**Polar metabolites of quadriceps femoris muscle from aged wild-type mice**

Quadriceps femoris, the large thigh muscle, was excised from aged male wild-type mice and snap frozen. Polar metabolites were extracted in cold acetonitrile–methanol–water, passed through a phospholipid-removal plate, and measured by targeted hydrophilic-interaction LC-MS. These animals served as littermate controls for the Deletor mouse, a model of mitochondrial myopathy caused by a dominant mutation in the mtDNA helicase Twinkle.

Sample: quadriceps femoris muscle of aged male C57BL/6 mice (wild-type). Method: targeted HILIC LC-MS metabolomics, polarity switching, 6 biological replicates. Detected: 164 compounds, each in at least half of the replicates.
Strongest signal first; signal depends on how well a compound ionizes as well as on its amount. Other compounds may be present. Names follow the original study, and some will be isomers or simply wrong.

| Molecule | Seen in |
| --- | --- |
| Creatine | 6/6 |
| Lactic acid | 6/6 |
| Acetylcarnitine | 6/6 |
| Anserine | 6/6 |
| Carnitine | 6/6 |
| Palmitic acid | 6/6 |
| Carnosine | 6/6 |
| Betaine | 6/6 |
| Taurine | 6/6 |
| Glycolic acid | 6/6 |
| Creatinine | 6/6 |
| Hypoxanthine | 6/6 |
| Proline | 6/6 |
| IMP | 6/6 |
| Nicotinamide | 6/6 |
| Leucine | 6/6 |
| Malic acid | 6/6 |
| Methionine | 6/6 |
| Valine | 6/6 |
| Inosine | 6/6 |
| Glutamine | 6/6 |
| Citrulline | 6/6 |
| Myristic acid | 6/6 |
| Isoleucine | 6/6 |
| Alanine | 6/6 |
| Glutathione | 6/6 |
| Arginine | 6/6 |
| Phosphocholine | 6/6 |
| Pantothenic acid | 6/6 |
| Trigonelline | 6/6 |
| Heptadecanoic acid | 6/6 |
| Deoxycarnitine | 6/6 |
| Methylhistidine | 6/6 |
| Lysine | 6/6 |
| Threonine | 6/6 |
| Glutamic acid | 6/6 |
| Pyruvic acid | 6/6 |
| Tryptophan | 6/6 |
| Tyrosine | 6/6 |
| Glycine | 6/6 |
| Adenine | 6/6 |
| Phenylalanine | 6/6 |
| Pyroglutamic acid | 6/6 |
| Cysteic acid | 6/6 |
| Aspartic acid | 6/6 |
| Adenosine | 6/6 |
| Ribose 5-phosphate | 6/6 |
| Xanthine | 6/6 |
| N6,N6,N6-Trimethyllysine | 6/6 |
| Serine | 6/6 |
| N-Acetylaspartic acid | 6/6 |
| CDP-choline | 6/6 |
| Cytidine | 6/6 |
| Citramalic acid | 6/6 |
| Pipecolic acid | 6/6 |
| Fumaric acid | 6/6 |
| GMP | 6/6 |
| GABA | 6/6 |
| Acetic acid | 6/6 |
| Maltose | 6/6 |
| Guanidinoacetic acid | 6/6 |
| N-Acetylserine | 6/6 |
| 4-Guanidinobutanoic acid | 6/6 |
| Asparagine | 6/6 |
| 2-Hydroxybutyric acid | 6/6 |
| Ornithine | 6/6 |
| 4-Methyl-2-oxopentanoic acid or Methyl-2-oxovaleric acid | 6/6 |
| Glycerol 3-phosphate | 6/6 |
| Oleic acid | 6/6 |
| Uridine | 6/6 |
| Maleic acid | 6/6 |
| cis-Aconitic acid | 6/6 |
| Succinic acid | 6/6 |
| UMP | 6/6 |
| 3-(4-Hydroxyphenyl)lactic acid | 6/6 |
| S-Adenosylhomocysteine | 6/6 |
| Aminoisobutyric acid | 6/6 |
| Nonanoic acid | 6/6 |
| ADP | 6/6 |
| S-Adenosylmethionine | 6/6 |
| myo-Inositol | 6/6 |
| 3-Hydroxybutyric acid | 6/6 |
| Hydroxyproline | 6/6 |
| Galactitol | 6/6 |
| Hexanoic acid | 6/6 |
| 5'-Methylthioadenosine | 6/6 |
| Octanoic acid | 6/6 |
| Propionic acid | 6/6 |
| Hypotaurine | 6/6 |
| Galactaric acid | 6/6 |
| Lauric acid | 6/6 |
| Phosphoethanolamine | 6/6 |
| Itaconic acid | 6/6 |
| N-Acetylmethionine | 6/6 |
| Uric acid | 6/6 |
| 3-(2-Hydroxyphenyl)propanoic acid | 6/6 |
| Sarcosine | 6/6 |
| Glyceric acid | 6/6 |
| Indoxyl sulfate | 6/6 |
| Allantoin | 6/6 |
| Oxalic acid | 6/6 |
| 3-Hydroxy-3-methylglutaric acid | 6/6 |
| Glutathione disulfide | 6/6 |
| Malonic acid | 6/6 |
| Cytosine | 6/6 |
| CAR 12:0 | 6/6 |
| 2-Oxoglutaric acid | 6/6 |
| Deoxycytidine | 6/6 |
| Linoleic acid | 6/6 |
| 2-Aminoadipic acid | 6/6 |
| Glutaric acid | 6/6 |
| Butyric acid | 6/6 |
| Decanoic acid | 6/6 |
| Heptanoic acid | 6/6 |
| AMP | 6/6 |
| Valeric acid | 6/6 |
| Methylmalonic acid | 6/6 |
| 3-Ureidopropionic acid | 6/6 |
| Hippuric acid | 6/6 |
| Creatine phosphate | 6/6 |
| Glucose 6-phosphate | 6/6 |
| N-Acetylcysteine | 6/6 |
| Glycerol 2-phosphate | 6/6 |
| Mannose 6-phosphate | 6/6 |
| Imidazoleacetic acid | 6/6 |
| Palmitoleic acid | 6/6 |
| Pyridoxal | 6/6 |
| Argininosuccinic acid | 6/6 |
| Uracil | 6/6 |
| Guanosine | 6/6 |
| Adenylosuccinic acid | 6/6 |
| Glyoxylic acid | 6/6 |
| Purine | 6/6 |
| N-Acetylneuraminic acid | 6/6 |
| N-Acetylasparagine | 6/6 |
| 2-Methylglutaric acid | 6/6 |
| FAD | 6/6 |
| CMP | 6/6 |
| Thymidine | 5/6 |
| dGMP | 4/6 |
| N-Acetylglutamic acid | 6/6 |
| UDP-glucose | 5/6 |
| Cortisone | 6/6 |
| O-Succinylhomoserine | 6/6 |
| Guanine | 6/6 |
| GDP-glucose | 6/6 |
| Mevalonolactone | 6/6 |
| Thiamine monophosphate | 6/6 |
| N-Acetylleucine | 6/6 |
| NAD+ | 5/6 |
| Docosahexaenoic acid | 3/6 |
| N-Acetylphenylalanine | 6/6 |
| Glucosamine 6-phosphate | 6/6 |
| Riboflavin | 6/6 |
| GDP | 6/6 |
| N-Amidinoaspartic acid | 6/6 |
| UDP-glucuronic acid | 5/6 |
| Mannitol or Sorbitol | 6/6 |
| Cholic acid | 4/6 |
| cAMP | 3/6 |
| Xanthosine monophosphate | 6/6 |
| Cystathionine | 6/6 |
| NADP+ | 6/6 |
| Cystine | 6/6 |

Creatine and lactate head the list, with acetylcarnitine, anserine, carnitine and carnosine close behind, a pattern typical of fast glycolytic limb muscle rich in histidine dipeptides that buffer acid. Creatine phosphate ranks low, probably because it breaks down during extraction.